Title: Rattus norvegicus Phactr2 Phosphatase and actin regulator 2

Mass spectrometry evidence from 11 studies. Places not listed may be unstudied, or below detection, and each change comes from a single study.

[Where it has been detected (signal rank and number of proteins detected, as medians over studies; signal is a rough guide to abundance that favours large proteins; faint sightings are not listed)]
* cerebellum molecular layer — #2800 of 5100 (1 study)
* medial amygdala — #3100 of 4500 (1 study)
* spinal cord — #3600 of 6000 (2 studies, 2700 to 4400)
* cerebellar white matter — #3300 of 4900 (1 study)
* heart — #3900 of 6500 (2 studies)
* glomerulus — #3800 of 6200 (1 study)
* hippocampus — #4900 of 8500 (2 studies, 4400 to 5500)
* neurointermediate lobe of pituitary — #4700 of 7000 (1 study)

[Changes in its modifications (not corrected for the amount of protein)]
* S457 phosphorylation (P62025): cyclosporine A (3 weeks) vs saline vehicle — kidney of Wistar rats — 1.5-fold higher (n=4)